== Cer 18:1;O3/22:0 ==

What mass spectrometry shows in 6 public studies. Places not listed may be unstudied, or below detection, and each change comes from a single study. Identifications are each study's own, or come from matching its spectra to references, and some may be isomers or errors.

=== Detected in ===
* skeletal muscle (Danio rerio) — 1 study
* fruit (Fragaria x ananassa) — 1 study
* bone (Homo sapiens) — 1 study
* A375 cells (Homo sapiens) — 1 study
* MIA PaCa-2 cells (Homo sapiens) — 1 study
* leaf (Lactuca sativa) — 1 study
* bone marrow-derived macrophages (Mus musculus) — 1 study
* leaf (Ocimum basilicum) — 1 study

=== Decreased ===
* LPS plus IFNγ vs untreated — bone marrow-derived macrophages from mice — 2.1-fold (n=4)